**TWF2 Twinfilin actin binding protein 2 in Equus caballus [A0A9L0SQ40]**

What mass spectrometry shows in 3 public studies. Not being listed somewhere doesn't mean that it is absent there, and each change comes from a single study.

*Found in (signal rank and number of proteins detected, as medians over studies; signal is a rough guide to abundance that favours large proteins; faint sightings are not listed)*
• common digital extensor tendon; no. 890 of 3800 (1 study)
• superficial digital flexor tendon; no. 970 of 4600 (1 study)
• deep digital flexor tendon; no. 1100 of 3900 (1 study)
• myofibroblasts; no. 2100 of 3200 (1 study)
• left atrium; no. 2100 of 3100 (1 study)
• right atrium; no. 2100 of 3000 (1 study)